# Sus scrofa LASP1 – LIM and SH3 domain protein 1 [M3VJZ7]

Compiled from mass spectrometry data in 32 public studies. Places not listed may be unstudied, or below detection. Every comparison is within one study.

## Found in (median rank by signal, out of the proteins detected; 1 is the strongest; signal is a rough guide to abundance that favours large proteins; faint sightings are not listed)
  IPEC-J2 cells (Sus scrofa with Salmonella enterica) | no. 52 of 2100 (1 study)
  IPEC-J2 cells | no. 58 of 2000 (1 study)
  lung | no. 99 of 4600 (1 study)
  pancreatic ductal organoids | no. 300 of 8300 (1 study)
  airway leukocytes | no. 200 of 2400 (1 study)
  jejunum | no. 260 of 3500 (1 study)
  lung | no. 290 of 4200 (2 studies, 270 to 320)
  duodenum | no. 290 of 3500 (1 study)
  lung lower lobe | no. 280 of 3200 (1 study)
  lung upper lobe | no. 280 of 2900 (1 study)
  endometrium | no. 420 of 5100 (1 study)
  longissimus dorsi muscle | no. 490 of 5100 (1 study)
  distal colon | no. 400 of 3200 (1 study)
  cerebral cortex | no. 520 of 4600 (1 study)
  ileum | no. 440 of 3300 (1 study)
  liver | no. 570 of 3700 (2 studies, 410 to 730)
  stomach pylorus | no. 520 of 3000 (1 study)
  jejunum | no. 400 of 1300 (1 study)
  caudate nucleus | no. 800 of 5100 (1 study)
  kidney | no. 690 of 3300 (1 study)
  jejunum (Sus scrofa domesticus with Porcine epidemic diarrhea virus) | no. 430 of 1300 (1 study)
  pancreas | no. 1000 of 6500 (2 studies, 620 to 1500)
  anterior pituitary cells | no. 1000 of 6400 (1 study)
  pituitary gland | no. 1100 of 6400 (1 study)
  fermented sausage (Sus scrofa with Lactococcus lactis) | no. 690 of 1900 (1 study)
  skeletal muscle | no. 440 of 780 (1 study)
  skeletal muscle | no. 940 of 3000 (1 study)
  cecum | no. 1200 of 3500 (1 study)
  proximal colon | no. 1300 of 3500 (1 study)
  artery | no. 1000 of 2100 (1 study)
  glomerulus | no. 870 of 1400 (1 study)
  heart | no. 1300 of 2400 (1 study)
  heart left ventricle | no. 1300 of 2400 (2 studies, 860 to 1700)
  stomach fundus | no. 1400 of 2400 (1 study)
  breast | no. 1500 of 2200 (1 study)

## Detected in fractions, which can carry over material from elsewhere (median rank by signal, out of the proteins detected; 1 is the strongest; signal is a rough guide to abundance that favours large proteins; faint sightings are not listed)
  seminal plasma, extracellular vesicles | no. 150 of 1500 (4 studies, 110 to 470)
  gastric parietal cells, stimulation-associated vesicles | no. 350 of 2400 (1 study)
  stomach, decellularized extracellular matrix | no. 180 of 660 (1 study)
  gastric parietal cells, tubulovesicles | no. 380 of 2400 (1 study)

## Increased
  Duchenne muscular dystrophy model (DMD exon 52 deletion) vs wild type — skeletal muscle (tibialis cranialis) of 3.5-month-old pigs — 1.7x (n=3)

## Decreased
  6 months vs 0 months old, large-body Lijiang pigs — longissimus dorsi muscle of large-body Lijiang pigs — 2x (n=3)
  6 months vs 0 months old, small-body Lijiang pigs — longissimus dorsi muscle of small-body Lijiang pigs — 1.7x (n=3)